# Photosystem I iron-sulfur center (psaC), Glycine max

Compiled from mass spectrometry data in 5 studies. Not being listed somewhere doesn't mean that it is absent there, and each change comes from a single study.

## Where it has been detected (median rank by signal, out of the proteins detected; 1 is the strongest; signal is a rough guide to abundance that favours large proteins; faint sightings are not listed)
- leaf (Glycine max with Tetranychus urticae); no. 21 of 840 (1 study)
- leaf; no. 86 of 1800 (4 studies, 19 to 200)
- root; no. 1400 of 5500 (1 study)